# PCDH18, Protocadherin-18 in Homo sapiens

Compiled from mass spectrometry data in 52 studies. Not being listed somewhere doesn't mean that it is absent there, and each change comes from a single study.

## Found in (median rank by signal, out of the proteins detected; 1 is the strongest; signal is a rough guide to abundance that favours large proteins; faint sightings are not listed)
  soleus muscle: #220 of 5800 (1 study)
  blood plasma: #420 of 740 (2 studies, 270 to 560)
  gingival fibroblasts (Homo sapiens with Human alphaherpesvirus 1): #2300 of 5200 (1 study)
  MRC-5 cells: #2500 of 5900 (1 study)
  mesangial cells: #2900 of 6800 (1 study)
  MRC-5 cells (Homo sapiens with Simian adenovirus Y25 with Severe acute respiratory syndrome coronavirus 2): #2800 of 5900 (1 study)
  foreskin fibroblasts: #3500 of 7200 (1 study)
  pericytes: #3300 of 6500 (1 study)
  cholangiocytes: #3600 of 7500 (1 study)
  pericytes (Homo sapiens with Human immunodeficiency virus 1 with Severe acute respiratory syndrome coronavirus 2): #3300 of 6500 (1 study)
  fibroblasts (Homo sapiens with Murine respirovirus): #3600 of 7300 (1 study)
  pericytes (Homo sapiens with Severe acute respiratory syndrome coronavirus 2): #3400 of 6500 (1 study)
  fibroblasts: #3600 of 7300 (1 study)
  BT-549 cells: #3600 of 7500 (1 study)
  HAP1 cells: #3700 of 7300 (2 studies, 2900 to 4400)
  HFFF-TERT fibroblasts (Homo sapiens with Vaccinia virus): #3700 of 6900 (2 studies, 3400 to 3900)
  mesenchymal stem cells: #3600 of 6800 (1 study)
  dermal fibroblasts: #3500 of 5800 (4 studies, 3100 to 3800)
  midbrain organoids: #3800 of 6300 (1 study)
  embryonic stem cells: #4800 of 9000 (1 study)
  lentoid bodies: #4800 of 8700 (1 study)
  HFFF-TERT fibroblasts (Homo sapiens with human cytomegalovirus): #3900 of 5800 (1 study)
  1BR3-hTERT cells: #4500 of 7400 (1 study)
  cultured adipocytes: #4200 of 6000 (1 study)
  osteoblasts: #4600 of 7100 (1 study)
  IMR-90 cells: #5100 of 7500 (1 study)
  embryoid bodies: #5900 of 9000 (1 study)
  HEK293 cells: #6800 of 11000 (1 study)

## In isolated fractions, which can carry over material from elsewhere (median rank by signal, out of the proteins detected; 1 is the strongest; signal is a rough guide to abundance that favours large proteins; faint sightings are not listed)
  HFFF-TERT fibroblasts, cell surface: #140 of 1900 (2 studies, 130 to 140)
  pancreatic stellate cells, cell surface: #180 of 1800 (1 study)
  mesenchymal stromal cells, extracellular vesicles: #590 of 2200 (1 study)

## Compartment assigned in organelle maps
  plasma membrane: HFFF2 cells, fibroblasts, SGBS adipocytes, SGBS preadipocytes

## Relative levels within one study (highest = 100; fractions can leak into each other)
  foreskin fibroblasts 100, embryoid bodies 21, induced pluripotent stem cells 21
  foreskin fibroblasts 100, embryonic stem cells 78, embryoid bodies 47

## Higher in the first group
  6 Gy irradiation (48 h) vs untreated, in PBRM1 knockout cells — human 1BR3-hTERT immortalized fibroblasts — 2x (n=2)
  CHIR99021 plus IFN-gamma vs untreated — concentrated conditioned medium of human bone marrow-derived multipotent stromal cells cultured in serum-free medium — 1.6x (n=4)
  subarachnoid hemorrhage vs control — cerebrospinal fluid from human patients — 1.8x (n=4)
  conversion into adipocyte-like cells vs non-converted fibroblasts — normal human dermal fibroblasts cultured in vitro — 1.8x (n=6)
  serum starvation (0.01% FBS, 1 day) vs complete medium — proliferative early-passage human IMR90 lung fibroblasts — 1.6x (n=3)
  day 1 vs day 0 of neuronal differentiation — H9 human embryonic stem cells differentiating into induced neurons by NGN2 induction — 1.5x (n=2)
  day 60 vs day 5 of maturation, cTnC D65A mutant — human iPSC-derived cardiomyocytes — 10x (n=3)
  day 3 vs day 0 of neuronal induction, 2D culture — human ReNcell neural stem cells differentiated into neurons — 1.6x (n=2)
  day 8 vs day 0 of neuronal induction, 2D culture — human ReNcell neural stem cells differentiated into neurons — 2x (n=2)
  day 3 vs day 0 of neuronal induction, 3D culture — human ReNcell neural stem cells differentiated into neurons — 1.7x (n=2)
  day 8 vs day 0 of neuronal induction, 3D culture — human ReNcell neural stem cells differentiated into neurons — 1.9x (n=2)
  day 18 vs day 0 of neuronal induction, 3D culture — human ReNcell neural stem cells differentiated into neurons — 1.6x (n=2)
  2% DMSO vs N2B27 medium without DMSO — human naive pluripotent stem cells differentiated in 2D culture toward trophectoderm — 1.8x

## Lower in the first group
  COVID-19 patients vs healthy controls — high-abundance-protein-depleted serum from adult humans — 1.3x (n=7)
  triple-negative breast tumor vs matched adjacent non-tumor tissue — surgically resected breast tissue from patients with triple-negative breast cancer — 2.6x (n=9)
  rosiglitazone vs solvent control — adipocytes differentiated in culture from stromal vascular fraction cells of human subcutaneous adipose tissue — 2.3x (n=7)
  embryoid body differentiation vs undifferentiated stem cells — embryoid bodies differentiated from human H9 embryonic stem cells vs human H9 embryonic stem cells — 1.7x (n=3)
  Sendai virus (8 h) vs uninfected — human fibroblast cells — 1.4x (n=2)
  HCMV infection (72 h) vs mock, in wild-type cells — human HFF-1 foreskin fibroblasts — quantified only in WT mock 72h (n=4)
  vaccinia virus 12 h vs 18 h mock — human HFFF-TERT fibroblasts — 1.3x (n=3)
  vaccinia virus 18 h vs 18 h mock — human HFFF-TERT fibroblasts — 1.4x (n=3)
  HCMV lacking UL148 and UL148D vs wild-type HCMV — cell surface of human HF-TERT fibroblasts infected with HCMV for 72 h — 1.8x (n=2)
  hydrogen peroxide (2 h, lysed 24 h later) vs untreated — proliferative early-passage human IMR90 lung fibroblasts — 1.7x (n=3)
  induced hepatocytes vs iPSCs, both control — induced hepatocytes differentiated from human iPSCs in culture vs human induced pluripotent stem cells — quantified only in iPSC control (n=5)
  day 2 vs day 0 of neuronal differentiation — H9 human embryonic stem cells differentiating into induced neurons by NGN2 induction — 2.1x (n=2)
  day 4 vs day 0 of neuronal differentiation — H9 human embryonic stem cells differentiating into induced neurons by NGN2 induction — 2.3x (n=2)
  day 6 vs day 0 of neuronal differentiation — H9 human embryonic stem cells differentiating into induced neurons by NGN2 induction — 3.9x (n=2)
  day 8 vs day 0 of neuronal differentiation — H9 human embryonic stem cells differentiating into induced neurons by NGN2 induction — 7x (n=2); this study has 2 more such comparisons
  iPSC 201B7 vs parental dermal fibroblasts — human induced pluripotent stem cells 201B7 vs human dermal fibroblasts HDF1388 in culture — 3.7x (n=3)
  crenolanib vs PDGFB — conditioned medium of human pancreatic stellate cells — 2.5x (n=3)
  rosiglitazone vs DMSO (8 days) — in vitro differentiated human SGBS adipocytes — 2x (n=3)
  10 µM TBBPA vs DMSO (8 days) — in vitro differentiated human SGBS adipocytes — 3.3x (n=4)
  10 µM TCBPA vs DMSO (8 days) — in vitro differentiated human SGBS adipocytes — 1.7x (n=4)
  aging vs control — human WI-38 fibroblast cells — 2.5x

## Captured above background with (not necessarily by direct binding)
  TYK2-TurboID vs TurboID-GFP-NES, both with IFN-α2 for 20 min — streptavidin pull-downs of biotinylated proteins from human MRC-5/hTERT lung fibroblasts expressing TurboID fusions — 35x (n=3)

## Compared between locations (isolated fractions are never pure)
  fibroblasts vs iPSCs — Homo sapiens — 4.6x higher (n=3)

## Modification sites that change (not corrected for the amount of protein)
  S782 phosphorylation (Q9HCL0): monkeypox virus infection (24 h) vs mock — human foreskin fibroblast HFF-1 cells — 2.4x lower (n=5)
  S891 phosphorylation (Q9HCL0): monkeypox virus infection (24 h) vs mock — human foreskin fibroblast HFF-1 cells — 2.9x lower (n=5)
  S891 phosphorylation (Q9HCL0): 2 µM rosiglitazone vs solvent control — differentiated human SGBS adipocytes at day 12 — 2.8x lower (n=4)
  S891 phosphorylation (Q9HCL0): 8 days vs 0 min of differentiation — human pluripotent stem cells differentiating into cerebral organoids — 1.8x lower (n=4)